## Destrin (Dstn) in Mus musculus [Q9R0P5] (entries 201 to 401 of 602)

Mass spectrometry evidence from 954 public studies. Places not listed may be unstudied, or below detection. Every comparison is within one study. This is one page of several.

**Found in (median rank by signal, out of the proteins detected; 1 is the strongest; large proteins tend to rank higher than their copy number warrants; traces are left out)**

- left ventricle; rank 470 of 4600 (7 studies, 140 to 750)
- blastocyst; rank 450 of 4200 (5 studies, 58 to 610)
- cortical cultures (Mus musculus with Human alphaherpesvirus 1); rank 450 of 4100 (1 study)
- primary hepatocytes; rank 500 of 4900 (2 studies, 210 to 790)
- macrophages; rank 530 of 5500 (2 studies, 230 to 830)
- mesangial cells; rank 430 of 3500 (1 study)
- kidney glomerulus; rank 680 of 8800 (1 study)
- neocortex; rank 520 of 5100 (1 study)
- kidney medullary cells; rank 470 of 4200 (1 study)
- alveolar type 2 cells; rank 450 of 3700 (1 study)
- brain interstitial fluid; rank 160 of 510 (1 study)
- kidney abscess (Mus musculus with Staphylococcus aureus); rank 340 of 2100 (1 study)
- feces (microbial community with Mus musculus); rank 130 of 310 (3 studies, 56 to 370)
- cecal submucosal edema; rank 340 of 2100 (1 study)
- thalamus; rank 540 of 5200 (2 studies, 330 to 760)
- hippocampal CA pyramidal cell layer; rank 460 of 3800 (1 study)
- head; rank 580 of 5800 (1 study)
- anterior presomitic mesoderm; rank 670 of 7500 (1 study)
- preCFU-E bone marrow progenitors; rank 510 of 4400 (1 study)
- preMegE bone marrow progenitors; rank 510 of 4200 (1 study)
- fibroblasts; rank 630 of 6400 (2 studies, 550 to 710)
- lung tumor; rank 560 of 5000 (2 studies, 400 to 700)
- primary myoblasts; rank 560 of 5000 (2 studies, 240 to 890)
- medial forebrain bundle; rank 310 of 1500 (1 study)
- ventral mesencephalon; rank 310 of 1500 (1 study)
- rod photoreceptors; rank 260 of 1100 (1 study)
- somites; rank 700 of 7500 (1 study)
- lung tumor-derived cells; rank 350 of 1800 (1 study)
- ear dermis; rank 360 of 2000 (1 study)
- osteoclasts; rank 480 of 3400 (1 study)
- MutuDC cells; rank 660 of 6400 (1 study)
- amniotic fluid; rank 190 of 530 (1 study)
- liver; rank 560 of 4500 (97 studies, middle half 470 to 760)
- lineage-negative bone marrow cells; rank 540 of 4000 (1 study)
- LLC cells; rank 630 of 5500 (1 study)
- heart; rank 500 of 3400 (37 studies, middle half 350 to 600)
- bone marrow-derived dendritic cells; rank 460 of 2900 (2 studies, 220 to 710)
- diaphragm; rank 690 of 6100 (1 study)
- sperm; rank 570 of 4200 (3 studies, 530 to 630)
- B16-F10 cells; rank 760 of 7400 (1 study)
- Hoxb8 progenitor cells; rank 610 of 4800 (1 study)
- heart left ventricle; rank 450 of 2500 (8 studies, middle half 390 to 520)
- KP-1 cells; rank 540 of 3600 (1 study)
- colon epithelium (Mus musculus with Citrobacter rodentium); rank 710 of 6300 (1 study)
- back skin; rank 550 of 3600 (1 study)
- glomerular endothelial cells; rank 580 of 4000 (1 study)
- periodontal ligament; rank 210 of 500 (1 study)
- liver-recruited macrophages; rank 630 of 4600 (1 study)
- colon enterocytes; rank 360 of 1500 (1 study)
- caudate putamen; rank 360 of 1500 (1 study)
- muscle; rank 550 of 3500 (1 study)
- neural progenitor cells; rank 450 of 2400 (3 studies, 300 to 470)
- cortical cultures; rank 480 of 2700 (2 studies, 390 to 580)
- intestinal crypt (Paneth cell-enriched); rank 300 of 1000 (1 study)
- Purkinje cells; rank 500 of 2600 (1 study)
- hematopoietic stem cells; rank 690 of 5100 (2 studies, 510 to 860)
- intestinal villus; rank 310 of 1000 (1 study)
- tendon; rank 530 of 3000 (2 studies, 440 to 630)
- dorsal root ganglion; rank 870 of 7900 (3 studies, 610 to 900)
- J774A.1 cells; rank 760 of 5900 (1 study)
- nucleus accumbens; rank 410 of 1700 (4 studies, 320 to 550)
- fetal liver HSPCs; rank 620 of 3800 (1 study)
- colon secretory progenitor cells; rank 340 of 1100 (1 study)
- ventral tegmental area; rank 580 of 3200 (1 study)
- MIN6 cells; rank 780 of 5600 (2 studies, 570 to 980)
- retinal progenitor cells; rank 720 of 4700 (1 study)
- mIMCD-3 cells; rank 740 of 5100 (2 studies, 740 to 750)
- RAW264.7 cells; rank 730 of 4900 (5 studies, 520 to 1300)
- B16 cells; rank 790 of 5600 (1 study)
- CGR8 cells; rank 820 of 6000 (1 study)
- bone marrow-derived macrophages; rank 630 of 3600 (13 studies, middle half 560 to 710)
- hepatocytes; rank 680 of 3900 (5 studies, 320 to 1100)
- adipose tissue; rank 880 of 6500 (1 study)
- E0771 cells; rank 850 of 6000 (1 study)
- colon tuft cells; rank 320 of 830 (1 study)
- CT26 cells; rank 510 of 2100 (1 study)
- seminal vesicle; rank 270 of 560 (1 study)
- soleus muscle; rank 690 of 3500 (8 studies, middle half 480 to 780)
- peritoneal exudate cells; rank 810 of 4700 (1 study)
- colon crypt stem cells; rank 470 of 1600 (1 study)
- colon absorptive progenitor cells; rank 480 of 1600 (1 study)
- liver endothelial cells; rank 780 of 4100 (1 study)
- kidney tubules; rank 950 of 6100 (2 studies, 740 to 1200)
- suprachiasmatic nucleus; rank 480 of 1500 (1 study)
- pre-B cells; rank 680 of 3000 (2 studies, 630 to 730)
- LM3 cells; rank 950 of 5800 (1 study)
- MH22a cells; rank 1000 of 6300 (1 study)
- hippocampal slice culture; rank 530 of 1800 (1 study)
- bone marrow-derived dendritic cells (Mus musculus with Murine coronavirus); rank 650 of 2600 (1 study)
- Y1 cells; rank 760 of 3400 (1 study)
- cardiomyocytes; rank 570 of 1800 (3 studies, 320 to 750)
- immortalized bone marrow-derived macrophages; rank 900 of 4400 (5 studies, 320 to 1300)
- brown adipose tissue; rank 860 of 3800 (12 studies, middle half 660 to 1000)
- tail tendon; rank 670 of 2300 (1 study)
- IMG microglial cells; rank 1200 of 7700 (2 studies, 1000 to 1500)
- feces; rank 450 of 990 (1 study)
- abscess interface (Mus musculus with Staphylococcus aureus); rank 660 of 2200 (1 study)
- mixed forebrain culture; rank 820 of 3300 (1 study)
- heart infarct border zone; rank 770 of 2900 (1 study)
- skeletal muscle; rank 820 of 3200 (14 studies, middle half 730 to 1100)
- bone marrow-derived macrophages (Mus musculus with Mycobacterium avium); rank 670 of 2100 (1 study)
- pulmonary artery smooth muscle cells; rank 690 of 2200 (1 study)
- mast cells; rank 1200 of 6600 (1 study)
- blood plasma; rank 460 of 960 (5 studies, 410 to 820)
- MC3T3 cells; rank 330 of 480 (1 study)
- muscle satellite cells; rank 780 of 2700 (1 study)
- kidney cortex; rank 630 of 1700 (2 studies, 460 to 800)
- tibialis anterior muscle; rank 670 of 2000 (3 studies, 520 to 870)
- astrocytes; rank 1300 of 6800 (2 studies, 440 to 2100)
- spermatocytes; rank 1300 of 7000 (1 study)
- RAW264.7 cells (Mus musculus with Streptococcus suis); rank 820 of 2800 (1 study)
- muscle-tendon junction; rank 910 of 3400 (1 study)
- cerebrospinal fluid; rank 670 of 1800 (5 studies, 370 to 860)
- Ba/F3 cells; rank 1100 of 4900 (3 studies, 790 to 1200)
- MEF cells; rank 1100 of 5100 (1 study)
- intestinal dendritic cells; rank 380 of 580 (1 study)
- urine; rank 400 of 640 (3 studies, 270 to 410)
- TtT/GF cells; rank 710 of 2000 (1 study)
- gastrocnemius muscle; rank 960 of 3400 (5 studies, 520 to 1500)
- immortalized macrophages; rank 1200 of 4900 (1 study)
- cortical projection neurons; rank 630 of 1400 (1 study)
- cone photoreceptors; rank 570 of 1100 (1 study)
- spinal cord neural stem cells; rank 1300 of 5400 (1 study)
- bone marrow stromal cells; rank 490 of 800 (1 study)
- lacrimal gland; rank 680 of 1500 (1 study)
- rectus femoris muscle; rank 920 of 2700 (1 study)
- EpH4 cells; rank 790 of 1800 (1 study)
- ascites; rank 710 of 1500 (2 studies, 670 to 760)
- BMA3.1A7 cells; rank 1400 of 5500 (1 study)
- hippocampal graft (Homo sapiens with Mus musculus); rank 1700 of 7600 (1 study)
- peritoneal mast cells; rank 1300 of 4700 (1 study)
- extensor digitorum longus muscle; rank 1100 of 3400 (2 studies, 680 to 1600)
- blood basophils; rank 1200 of 3700 (1 study)
- NSC-34 cells; rank 1500 of 6300 (1 study)
- skeletal muscle endothelial cells; rank 560 of 810 (1 study)
- lymph node T cells; rank 1700 of 7000 (1 study)
- LSK hematopoietic stem and progenitor cells; rank 790 of 1500 (1 study)
- lung endothelial cells; rank 620 of 900 (1 study)
- quadriceps muscle; rank 1300 of 4200 (2 studies, 850 to 1800)
- hepatocellular carcinoma tumor; rank 710 of 1100 (1 study)
- cecal contents (microbial community with Mus musculus); rank 920 of 1800 (1 study)
- ML-1 cells; rank 1800 of 7000 (1 study)
- cerebral microvessels; rank 1100 of 2300 (1 study)
- spleen T cells; rank 1300 of 3300 (1 study)
- γδT17 cells; rank 1800 of 6100 (1 study)
- round spermatids; rank 1800 of 6100 (2 studies, 1700 to 1900)
- CD4+ T cells; rank 1900 of 7100 (7 studies, 1300 to 4100)
- CD8+ T cells; rank 2000 of 6700 (11 studies, middle half 1500 to 2400)
- T cells; rank 1900 of 6100 (3 studies, 1400 to 3800)
- reticulocytes; rank 1100 of 2000 (1 study)
- activated T cells; rank 1200 of 2300 (1 study)
- bone marrow pro/pre-B cells; rank 1600 of 4200 (1 study)
- marginal zone B cells; rank 1800 of 4900 (1 study)
- splenic marginal zone B cells; rank 1800 of 4900 (1 study)
- activated B cells; rank 2300 of 7800 (2 studies, 2000 to 2600)
- activated splenocytes; rank 1900 of 5000 (1 study)
- skeletal muscle fibers; rank 1100 of 1800 (1 study)
- Th2 cells; rank 2300 of 7200 (2 studies, 1200 to 3400)
- spleen B cells; rank 2300 of 5900 (2 studies, 2100 to 2400)
- Hoxb8-FL cells; rank 1600 of 2600 (1 study)
- cytotoxic T cells; rank 2500 of 6600 (5 studies, 1600 to 2700)
- natural killer cells; rank 2200 of 4600 (2 studies, 1400 to 2900)
- B cells; rank 2500 of 6000 (3 studies, 890 to 3100)
- T-cell blasts; rank 2300 of 4100 (1 study)
- Th17 cells; rank 2100 of 3100 (1 study)
- mammary xenograft tumor (Homo sapiens with Mus musculus); rank 3400 of 8100 (1 study)

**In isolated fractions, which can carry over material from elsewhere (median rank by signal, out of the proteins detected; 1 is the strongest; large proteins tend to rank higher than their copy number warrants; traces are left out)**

- brain microvessels, microvascular fragments; rank 8 of 9100 (1 study)
- bone marrow neutrophils, neutrophil extracellular traps; rank 57 of 4600 (1 study)
- cortical neuron soma, soma; rank 72 of 5800 (1 study)
- hippocampus, cytosol; rank 93 of 7800 (1 study)
- cerebral cortex, cytosol; rank 110 of 8200 (1 study)
- embryonic fibroblasts, cytoplasm; rank 54 of 2000 (1 study)
- bone marrow neutrophils, neutrophil extracellular traps (Mus musculus with SFTS virus); rank 84 of 4200 (1 study)
- cortical neuron neurites, neurites; rank 96 of 4500 (1 study)
- lung, nuclear extract; rank 130 of 7400 (1 study)
- blood plasma, extracellular vesicles; rank 86 of 1500 (1 study)
- bone marrow, cytoplasm; rank 210 of 7300 (1 study)
- E0771 LM2 cells, plasma membrane; rank 140 of 3300 (1 study)
- astrocytes, culture medium; rank 150 of 3400 (1 study)
- embryonic fibroblasts, membranes; rank 160 of 3700 (1 study)
- hippocampus, soluble fraction; rank 110 of 1500 (1 study)
- brain, synaptic vesicles; rank 160 of 3100 (1 study)
- blood serum, depleted of abundant proteins; rank 120 of 1700 (2 studies, 83 to 160)
- keratinocytes, culture medium; rank 61 of 330 (1 study)
- stem cells, chromatin; rank 220 of 4300 (1 study)
- brain and spinal cord, myelin; rank 230 of 4400 (1 study)
- tail tendon, soluble fraction; rank 180 of 2600 (1 study)
- fibroblasts, culture medium; rank 160 of 1900 (2 studies, 100 to 210)
- 4T1 cells, extracellular vesicles; rank 120 of 1100 (1 study)
- C2C12 cells, cytoplasm; rank 320 of 6900 (1 study)
- kidney, nuclear extract; rank 340 of 7200 (1 study)
- lung, soluble fraction; rank 180 of 1900 (1 study)
- MH-S cells, extracellular vesicles; rank 290 of 4300 (1 study)
- mesothelial cells, cytosol; rank 300 of 4200 (1 study)
- striatum, synaptosomes; rank 400 of 7800 (1 study)
- liver, cytoplasm; rank 380 of 6600 (1 study)
- pancreatic stellate cells, culture medium; rank 76 of 260 (1 study)
- prostate dorsolateral lobe, extracellular matrix; rank 160 of 1200 (1 study)
- frontal cortex, synaptosomes; rank 260 of 3000 (1 study)
- lung, insoluble fraction; rank 210 of 2000 (1 study)
- embryonic stem cells, cytosol; rank 300 of 3300 (1 study)